# Wdr74 RCG47471, isoform CRA_a, Rattus norvegicus

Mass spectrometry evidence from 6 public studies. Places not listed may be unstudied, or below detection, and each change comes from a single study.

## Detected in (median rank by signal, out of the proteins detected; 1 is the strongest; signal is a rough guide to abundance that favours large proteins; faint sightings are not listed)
- heart primordium — no. 1700 of 7200 (1 study)
- primitive heart tube — no. 2400 of 7100 (1 study)
- thymus — no. 2700 of 3800 (1 study)
- submandibular gland — no. 3100 of 4700 (1 study)
- INS-1 cells — no. 3300 of 5000 (1 study)
- bone marrow mesenchymal stromal cells — no. 4200 of 7300 (1 study)

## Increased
- membrane-enriched fraction of rat L6 myoblast cell line differentiated into myotubes | 7-day myotubes vs undifferentiated myoblasts | 1.3-fold (n=3)